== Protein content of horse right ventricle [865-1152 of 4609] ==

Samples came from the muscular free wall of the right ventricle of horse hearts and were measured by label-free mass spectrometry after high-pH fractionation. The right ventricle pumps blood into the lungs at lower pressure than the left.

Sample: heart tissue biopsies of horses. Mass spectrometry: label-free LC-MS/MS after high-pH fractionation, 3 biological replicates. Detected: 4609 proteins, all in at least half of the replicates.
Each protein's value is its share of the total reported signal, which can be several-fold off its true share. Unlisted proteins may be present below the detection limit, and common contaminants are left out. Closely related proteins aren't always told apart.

rank,gene name,protein name,amount (%)
865,FARSB,"phenylalanyl-tRNA synthetase, beta subunit",0.015
866,HNRNPR,heterogeneous nuclear ribonucleoprotein R,0.015
867,MYPN,myopalladin,0.015
868,COBL,cordon-bleu WH2 repeat protein,0.015
869,SEC23A,Sec23 homolog A (S. cerevisiae),0.015
870,DHRS4,Uncharacterized protein,0.015
871,ACTR1A,Alpha-centractin-like protein,0.015
872,BCAT2,"branched chain amino-acid transaminase 2, mitochondrial",0.015
873,PGM2,phosphoglucomutase 2,0.015
874,PEPD,peptidase D,0.015
875,PSMB2,"proteasome (prosome, macropain) subunit, beta type, 2",0.015
876,GARS,glycyl-tRNA synthetase,0.015
877,ACOT9,acyl-CoA thioesterase 9,0.015
878,COPS5,COP9 signalosome subunit 5,0.015
879,RPL17,ribosomal protein L17,0.015
880,MCAT,malonyl CoA:ACP acyltransferase (mitochondrial),0.015
881,PNPT1,polyribonucleotide nucleotidyltransferase 1,0.015
882,HSPB3,heat shock 27kDa protein 3,0.015
883,ADD1,adducin 1 (alpha),0.015
884,RAN,"RAN, member RAS oncogene family",0.015
885,ANKRD1,ankyrin repeat domain 1 (cardiac muscle),0.015
886,DDX39B,DEAD (Asp-Glu-Ala-Asp) box polypeptide 39B,0.015
887,APPL1,"adaptor protein, phosphotyrosine interaction, PH domain and leucine zipper containing 1",0.015
888,CAMK2G,calcium/calmodulin-dependent protein kinase II gamma,0.014
889,AGPS,alkylglycerone phosphate synthase,0.014
890,MYH8,"myosin, heavy chain 8, skeletal muscle, perinatal",0.014
891,AKR1D1,"aldo-keto reductase family 1, member D1",0.014
892,COA3,cytochrome c oxidase assembly factor 3,0.014
893,PSMB4,"proteasome (prosome, macropain) subunit, beta type, 4",0.014
894,LRRC47,leucine rich repeat containing 47,0.014
895,AGK,acylglycerol kinase,0.014
896,TXLNG,taxilin gamma,0.014
897,DYNC1I2,"dynein, cytoplasmic 1, intermediate chain 2",0.014
898,TMX3,thioredoxin-related transmembrane protein 3,0.014
899,BCKDHA,Uncharacterized protein,0.014
900,SDR39U1,"short chain dehydrogenase/reductase family 39U, member 1",0.014
901,ATP2A1,Uncharacterized protein,0.014
902,TACC2,Uncharacterized protein,0.014
903,MAPT,microtubule-associated protein tau,0.014
904,AKR1A1,Alcohol dehydrogenase (NADP+)-like protein,0.014
905,GRPEL1,"GrpE-like 1, mitochondrial (E. coli)",0.014
906,AMT,aminomethyltransferase,0.014
907,RPS5,ribosomal protein S5,0.014
908,PARVB,"parvin, beta",0.014
909,PSMB6,"proteasome (prosome, macropain) subunit, beta type, 6",0.014
910,MT-ND5,NADH-ubiquinone oxidoreductase chain 5,0.014
911,ACSS3,acyl-CoA synthetase short-chain family member 3,0.014
912,RPS20,ribosomal protein S20,0.014
913,PCP4L1,Purkinje cell protein 4 like 1,0.014
914,ERLIN2,ER lipid raft associated 2,0.014
915,BPIFA2,"Equus caballus BPI fold containing family A, member 2 (BPIFA2), mRNA.",0.014
916,OXSM,"3-oxoacyl-ACP synthase, mitochondrial",0.014
917,RPS14,ribosomal protein S14,0.014
918,NPM1,"nucleophosmin (nucleolar phosphoprotein B23, numatrin)",0.014
919,PSMD4,"phosphatidylinositol-4-phosphate 5-kinase, type I, alpha",0.014
920,PSMD7,"proteasome (prosome, macropain) 26S subunit, non-ATPase, 7",0.014
921,MAP1B,microtubule-associated protein 1B,0.014
922,APEH,acylaminoacyl-peptide hydrolase,0.014
923,VAT1,vesicle amine transport 1,0.014
924,SERPINB9,"serpin peptidase inhibitor, clade B (ovalbumin), member 9",0.014
925,CKAP5,cytoskeleton associated protein 5,0.014
926,DNAJC11,"DnaJ (Hsp40) homolog, subfamily C, member 11",0.014
927,PRKAR2B,"protein kinase, cAMP-dependent, regulatory, type II, beta",0.014
928,PLPBP,proline synthetase co-transcribed homolog (bacterial),0.014
929,PFKL,"phosphofructokinase, liver",0.014
930,EIF3H,Eukaryotic translation initiation factor 3 subunit H,0.014
931,ENSECAG00000016970,Uncharacterized protein,0.014
932,RPS6,ribosomal protein S6,0.014
933,COQ10B,coenzyme Q10 homolog B (S. cerevisiae),0.014
934,SPTA1,"spectrin, alpha, erythrocytic 1",0.013
935,DHRS7B,dehydrogenase/reductase (SDR family) member 7B,0.013
936,ALDH18A1,"aldehyde dehydrogenase 18 family, member A1",0.013
937,"""SEPT8""",septin 8,0.013
938,TPPP3,tubulin polymerization-promoting protein family member 3,0.013
939,SMS,spermine synthase,0.013
940,CUL5,cullin 5,0.013
941,S100A13,S100 calcium binding protein A13,0.013
942,DUSP3,dual specificity phosphatase 3,0.013
943,RPL13A,ribosomal protein L13a,0.013
944,ENSECAG00000019873,Uncharacterized protein,0.013
945,RABGGTA,"Rab geranylgeranyltransferase, alpha subunit",0.013
946,NMNAT3,nicotinamide nucleotide adenylyltransferase 3,0.013
947,PITPNA,"phosphatidylinositol transfer protein, alpha",0.013
948,FARSA,"phenylalanyl-tRNA synthetase, alpha subunit",0.013
949,EEF1B2,eukaryotic translation elongation factor 1 beta 2,0.013
950,RPL35,ribosomal protein L35,0.013
951,GNAS,Uncharacterized protein,0.013
952,EPHX1,"epoxide hydrolase 1, microsomal (xenobiotic)",0.013
953,MFGE8,milk fat globule-EGF factor 8 protein,0.013
954,EIF1,eukaryotic translation initiation factor 1,0.013
955,RARS,arginyl-tRNA synthetase,0.013
956,COPA,"coatomer protein complex, subunit alpha",0.013
957,HMGB2,high mobility group box 2,0.013
958,EEA1,early endosome antigen 1,0.013
959,GPT2,glutamic pyruvate transaminase (alanine aminotransferase) 2,0.013
960,BZW2,basic leucine zipper and W2 domains 2,0.013
961,B2M,"Equus caballus beta-2-microglobulin (B2M), mRNA.",0.013
962,KARS,lysyl-tRNA synthetase,0.013
963,ENSECAG00000017645,Uncharacterized protein,0.013
964,MAP2K1,mitogen-activated protein kinase kinase 1,0.013
965,LMNB2,lamin B2,0.013
966,PPP1R12A,"protein phosphatase 1, regulatory subunit 12A",0.013
967,RAB7A,"RAB7A, member RAS oncogene family",0.013
968,CDC37,cell division cycle 37,0.013
969,FTH1,Ferritin heavy chain,0.013
970,ENSECAG00000024361,Sulfurtransferase,0.013
971,PHKB,"phosphorylase kinase, beta",0.013
972,AIMP1,aminoacyl tRNA synthetase complex-interacting multifunctional protein 1,0.013
973,YARS,tyrosyl-tRNA synthetase,0.013
974,SPRYD4,SPRY domain containing 4,0.013
975,TKFC,dihydroxyacetone kinase 2 homolog (S. cerevisiae),0.013
976,TCAP,titin-cap,0.013
977,LMCD1,LIM and cysteine-rich domains 1,0.013
978,CLPP,caseinolytic mitochondrial matrix peptidase proteolytic subunit,0.013
979,ENSECAG00000017638,Uncharacterized protein,0.013
980,TSFM,"Ts translation elongation factor, mitochondrial",0.013
981,HSPA12A,heat shock 70kDa protein 12A,0.013
982,NDUFB2,"NADH dehydrogenase (ubiquinone) 1 beta subcomplex, 2, 8kDa",0.012
983,ACAD8,"acyl-CoA dehydrogenase family, member 8",0.012
984,MACF1,microtubule-actin crosslinking factor 1,0.012
985,SET,Uncharacterized protein,0.012
986,NAPA,"N-ethylmaleimide-sensitive factor attachment protein, alpha",0.012
987,FLOT2,flotillin 2,0.012
988,RPL14,ribosomal protein L14,0.012
989,HMGCL,3-hydroxymethyl-3-methylglutaryl-CoA lyase,0.012
990,RPL32,Uncharacterized protein,0.012
991,AP2B1,"adaptor-related protein complex 2, beta 1 subunit",0.012
992,ARF3,ADP-ribosylation factor 3,0.012
993,ACTR2,ARP2 actin-related protein 2 homolog (yeast),0.012
994,DSTN,destrin (actin depolymerizing factor),0.012
995,MRPS22,mitochondrial ribosomal protein S22,0.012
996,FN3K,fructosamine 3 kinase,0.012
997,CA3,Carbonic anhydrase 3,0.012
998,ACACA,acetyl-CoA carboxylase alpha,0.012
999,PSMD3,"proteasome (prosome, macropain) 26S subunit, non-ATPase, 3",0.012
1000,CNP,"2,3-cyclic nucleotide 3 phosphodiesterase",0.012
1001,ASPH,aspartate beta-hydroxylase,0.012
1002,ENSECAG00000022389,poly(rC) binding protein 2,0.012
1003,SERPING1,"serpin peptidase inhibitor, clade G (C1 inhibitor), member 1",0.012
1004,MAPRE1,Microtubule-associated protein RP/EB famil member 1-like protein,0.012
1005,ESYT1,extended synaptotagmin-like protein 1,0.012
1006,RAB10,"RAB10, member RAS oncogene family",0.012
1007,EMILIN2,elastin microfibril interfacer 2,0.012
1008,AUH,AU RNA binding protein/enoyl-CoA hydratase,0.012
1009,PDIA4,"protein disulfide isomerase family A, member 4",0.012
1010,CAPN2,"calpain 2, (m/II) large subunit",0.012
1011,SH3BGRL,SH3 domain binding glutamate-rich protein like,0.012
1012,RTCA,RNA 3-terminal phosphate cyclase,0.012
1013,RPL10,ribosomal protein L10,0.012
1014,HNRNPL,Uncharacterized protein,0.012
1015,ABCA8,"ATP-binding cassette, sub-family A (ABC1), member 8",0.012
1016,HYOU1,hypoxia up-regulated 1,0.012
1017,PDE3A,"Equus caballus phosphodiesterase 3A, cGMP-inhibited (PDE3A), mRNA.",0.012
1018,COL14A1,"collagen, type XIV, alpha 1",0.012
1019,PGP,phosphoglycolate phosphatase,0.012
1020,QARS,glutaminyl-tRNA synthetase,0.012
1021,APOC2,Uncharacterized protein,0.012
1022,NUDT2,nudix (nucleoside diphosphate linked moiety X)-type motif 2,0.012
1023,CBR4,carbonyl reductase 4,0.012
1024,RPL22,ribosomal protein L22,0.012
1025,RPLP1,Uncharacterized protein,0.012
1026,BVES,popeye domain containing 3,0.012
1027,ENSECAG00000018242,Uncharacterized protein,0.012
1028,ENPP1,ectonucleotide pyrophosphatase/phosphodiesterase 1,0.012
1029,AMBP,alpha-1-microglobulin/bikunin precursor,0.012
1030,ILVBL,ilvB (bacterial acetolactate synthase)-like,0.012
1031,TJP2,tight junction protein 2,0.012
1032,F9,coagulation factor IX,0.012
1033,COPS6,COP9 signalosome subunit 6,0.011
1034,NT5E,"5-nucleotidase, ecto (CD73)",0.011
1035,ACP1,"acid phosphatase 1, soluble",0.011
1036,CAND1,cullin-associated and neddylation-dissociated 1,0.011
1037,PSMB3,"proteasome (prosome, macropain) subunit, beta type, 3",0.011
1038,SNTB1,"syntrophin, beta 1 (dystrophin-associated protein A1, 59kDa, basic component 1)",0.011
1039,PGM3,phosphoglucomutase 3,0.011
1040,UROD,uroporphyrinogen decarboxylase,0.011
1041,PRPS1,Ribose-phosphate pyrophosphokinase 1-like protein,0.011
1042,NUDC,nudC nuclear distribution protein,0.011
1043,ENO2,"enolase 2 (gamma, neuronal)",0.011
1044,NUMA1,nuclear mitotic apparatus protein 1,0.011
1045,PTPN11,"protein tyrosine phosphatase, non-receptor type 11",0.011
1046,SBDS,Shwachman-Bodian-Diamond syndrome,0.011
1047,NAP1L1,nucleosome assembly protein 1-like 1,0.011
1048,HMOX2,heme oxygenase (decycling) 2,0.011
1049,EMC1,ER membrane protein complex subunit 1,0.011
1050,MAP3K20,Uncharacterized protein,0.011
1051,RAD23B,RAD23 homolog B (S. cerevisiae),0.011
1052,SND1,staphylococcal nuclease and tudor domain containing 1,0.011
1053,PEA15,phosphoprotein enriched in astrocytes 15,0.011
1054,CLEC3B,"C-type lectin domain family 3, member B",0.011
1055,FIS1,fission 1 (mitochondrial outer membrane) homolog (S. cerevisiae),0.011
1056,ACAD9,"acyl-CoA dehydrogenase family, member 9",0.011
1057,ACTR3,Uncharacterized protein,0.011
1058,ENSECAG00000017497,Uncharacterized protein,0.011
1059,ACACB,acetyl-CoA carboxylase beta,0.011
1060,IMPDH2,IMP (inosine 5-monophosphate) dehydrogenase 2,0.011
1061,PPP1R13L,"protein phosphatase 1, regulatory subunit 13 like",0.011
1062,AARS,alanyl-tRNA synthetase,0.011
1063,CSDE1,"cold shock domain containing E1, RNA-binding",0.011
1064,CCDC141,coiled-coil domain containing 141,0.011
1065,UBAC1,UBA domain containing 1,0.011
1066,FSCN1,fascin actin-bundling protein 1,0.011
1067,TECRL,"trans-2,3-enoyl-CoA reductase-like",0.011
1068,C20orf27,chromosome 20 open reading frame 27,0.011
1069,MRPS27,mitochondrial ribosomal protein S27,0.011
1070,CAV3,caveolin 3,0.011
1071,PTGES3,Uncharacterized protein,0.011
1072,GLRX3,glutaredoxin 3,0.011
1073,ADD3,Uncharacterized protein,0.011
1074,MCEE,methylmalonyl CoA epimerase,0.011
1075,HSD17B8,hydroxysteroid (17-beta) dehydrogenase 8,0.011
1076,PPIP5K2,diphosphoinositol pentakisphosphate kinase 2,0.011
1077,HDLBP,high density lipoprotein binding protein,0.011
1078,FN1,Fibronectin,0.011
1079,RPS12,40S ribosomal protein S12,0.011
1080,MAP1A,microtubule-associated protein 1A,0.011
1081,ENSECAG00000024571,Uncharacterized protein,0.011
1082,ENSECAG00000021789,Uncharacterized protein,0.011
1083,XPNPEP1,"X-prolyl aminopeptidase (aminopeptidase P) 1, soluble",0.011
1084,CLTB,"clathrin, light chain B",0.011
1085,THOP1,thimet oligopeptidase 1,0.011
1086,NDUFAF4,"NADH dehydrogenase (ubiquinone) complex I, assembly factor 4",0.011
1087,PFN2,profilin 2,0.011
1088,TIMM13,translocase of inner mitochondrial membrane 13 homolog (yeast),0.011
1089,EIF4B,eukaryotic translation initiation factor 4B,0.011
1090,AHNAK,Uncharacterized protein,0.011
1091,MTCH2,mitochondrial carrier 2,0.011
1092,ECHDC3,enoyl CoA hydratase domain containing 3,0.011
1093,TFG,TRK-fused gene,0.011
1094,PTGIS,prostaglandin I2 (prostacyclin) synthase,0.011
1095,CYB5A,cytochrome b5,0.011
1096,ARCN1,archain 1,0.011
1097,TOM1L2,target of myb1-like 2 (chicken),0.011
1098,PPL,periplakin,0.01
1099,PSMD14,"proteasome (prosome, macropain) 26S subunit, non-ATPase, 14",0.01
1100,EIF2S1,Eukaryotic translation initiation factor subunit 1-like protein,0.01
1101,MMAB,methylmalonic aciduria (cobalamin deficiency) cblB type,0.01
1102,VLDLR,very low density lipoprotein receptor,0.01
1103,PLAA,phospholipase A2-activating protein,0.01
1104,MYOT,myotilin,0.01
1105,SLIRP,SRA stem-loop interacting RNA binding protein,0.01
1106,RPLP0,"Equus caballus ribosomal protein, large, P0 (RPLP0), mRNA.",0.01
1107,ATP6V1B2,"ATPase, H+ transporting, lysosomal 56/58kDa, V1 subunit B2",0.01
1108,CSE1L,CSE1 chromosome segregation 1-like (yeast),0.01
1109,KPNA4,karyopherin alpha 4 (importin alpha 3),0.01
1110,GNAO1,"guanine nucleotide binding protein (G protein), alpha activating activity polypeptide O",0.01
1111,RDH13,retinol dehydrogenase 13 (all-trans/9-cis),0.01
1112,CNN1,"calponin 1, basic, smooth muscle",0.01
1113,ENSECAG00000015258,Uncharacterized protein,0.01
1114,TACO1,translational activator of mitochondrially encoded cytochrome c oxidase I,0.01
1115,TXNDC5,Uncharacterized protein,0.01
1116,FXR2,"fragile X mental retardation, autosomal homolog 2",0.01
1117,DDX17,DEAD (Asp-Glu-Ala-Asp) box helicase 17,0.01
1118,DDOST,dolichyl-diphosphooligosaccharide--protein glycosyltransferase subunit (non-catalytic),0.01
1119,CD36,CD36 molecule (thrombospondin receptor),0.01
1120,THY1,Uncharacterized protein,0.01
1121,CAMK2B,calcium/calmodulin-dependent protein kinase II beta,0.01
1122,APMAP,adipocyte plasma membrane associated protein,0.01
1123,CD34,CD34 molecule,0.01
1124,SERBP1,SERPINE1 mRNA binding protein 1,0.01
1125,ENSECAG00000011843,Uncharacterized protein,0.01
1126,SUOX,sulfite oxidase,0.01
1127,ZNF598,zinc finger protein 598,0.01
1128,ADA,adenosine deaminase,0.01
1129,DYNLL2,"dynein, light chain, LC8-type 2",0.01
1130,NFU1,NFU1 iron-sulfur cluster scaffold,0.0099
1131,EPHX2,"epoxide hydrolase 2, cytoplasmic",0.0099
1132,ACOT11,acyl-CoA thioesterase 11,0.0099
1133,ANK1,"ankyrin 1, erythrocytic",0.0099
1134,ABCB7,"ATP-binding cassette, sub-family B (MDR/TAP), member 7",0.0099
1135,DHTKD1,dehydrogenase E1 and transketolase domain containing 1,0.0099
1136,PPID,40 kDa peptidyl-prolyl cis-trans isomeras-like protein,0.0099
1137,PPP1R2,"protein phosphatase 1, regulatory (inhibitor) subunit 2",0.0099
1138,LHPP,phospholysine phosphohistidine inorganic pyrophosphate phosphatase,0.0099
1139,LMAN1,"lectin, mannose-binding, 1",0.0098
1140,RPS11,ribosomal protein S11,0.0098
1141,PSAP,prosaposin,0.0098
1142,G3BP1,GTPase activating protein (SH3 domain) binding protein 1,0.0098
1143,UBR4,ubiquitin protein ligase E3 component n-recognin 4,0.0098
1144,PPP5C,"protein phosphatase 5, catalytic subunit",0.0098
1145,SLC25A24,solute carrier family 25 (mitochondrial carrier,0.0098
1146,RPL9,60S ribosomal protein L9-like protein,0.0097
1147,CCDC58,coiled-coil domain containing 58,0.0097
1148,ATP2B4,"ATPase, Ca++ transporting, plasma membrane 4",0.0097
1149,DPP3,dipeptidyl-peptidase 3,0.0097
1150,PSMC6,Uncharacterized protein,0.0097
1151,RPL30,ribosomal protein L30,0.0097
1152,CTTN,cortactin,0.0096